== ftsX (Cell division protein FtsX) in Pseudomonas aeruginosa ==

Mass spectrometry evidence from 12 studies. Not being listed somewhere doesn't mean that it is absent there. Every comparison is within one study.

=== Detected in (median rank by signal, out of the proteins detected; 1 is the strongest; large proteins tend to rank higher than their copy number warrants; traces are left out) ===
- cultured cells (Pseudomonas aeruginosa with Pseudomonas phage WCHPA-P1) | #830 of 3400 (1 study)
- cultured cells (Pseudomonas aeruginosa with Pseudomonas phage phiKZ) | #1100 of 3000 (2 studies, 1000 to 1200)
- cultured cells | #1300 of 3100 (10 studies, middle half 1100 to 1500)
- intracellular in epithelial cells (Pseudomonas aeruginosa with Homo sapiens) | #2800 of 4200 (1 study)

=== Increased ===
- Pseudomonas aeruginosa clinical isolate LESB58 grown in cation-adjusted Mueller-Hinton broth; carbenicillin (4 h) vs untreated 4 h control: 2.6× (n=4)

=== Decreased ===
- Pseudomonas aeruginosa PAO1 cells; 10 µM D3 vs DMSO: 1.7× (n=4)